Volatile organic compounds in exhaled breath of healthy non-smoking men

Healthy adult men who had never smoked breathed naturally into a proton-transfer-reaction time-of-flight mass spectrometer (PTR-TOF-MS), which measures breath volatiles in real time. The panel covers common compounds such as acetone, ethanol, acetaldehyde, isoprene, acetonitrile, phenol and toluene. Compounds are identified by mass after soft protonation, so isomers sharing a formula are not distinguished.

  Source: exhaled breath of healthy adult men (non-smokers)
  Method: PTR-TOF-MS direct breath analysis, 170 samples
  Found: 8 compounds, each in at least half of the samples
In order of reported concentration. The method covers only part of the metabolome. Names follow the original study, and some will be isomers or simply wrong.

Rank	Molecule
1	Acetone
2	Ethanol
3	Propanol
4	Acetaldehyde
5	Isoprene
6	Acetonitrile
7	Toluene
8	Phenol

Acetone is the most abundant compound, reflecting hepatic ketone body production, with ethanol, propanol and acetaldehyde next. Isoprene, linked to the mevalonate route of cholesterol synthesis, sits well above the aromatic compounds toluene and phenol. Mass-based assignment means labels such as propanol are best read as ion identities rather than confirmed single molecules.